them6 (Protein THEM6), Danio rerio

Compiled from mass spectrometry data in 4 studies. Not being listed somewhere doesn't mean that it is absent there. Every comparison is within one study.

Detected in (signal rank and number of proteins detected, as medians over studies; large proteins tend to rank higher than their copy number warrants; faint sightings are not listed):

  retina — no. 410 of 1300 (1 study)
  sperm — no. 1200 of 4700 (1 study)
  PAC2 cells — no. 4200 of 6400 (1 study)
  larval trunk — no. 4400 of 6800 (1 study)

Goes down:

  day 14 (stationary phase) vs day 8 (exponential phase) [zebrafish PAC2 embryonic cell line cultured cells]: 2.2-fold (n=4)
  day 28 (late stationary phase) vs day 4 (early exponential phase) [zebrafish PAC2 embryonic cell line cultured cells]: 4.4-fold (n=3)
  day 18 (early stationary phase) vs day 7 (mid-exponential phase) [zebrafish PAC2 embryonic cell line cultured cells]: 2.2-fold (n=3)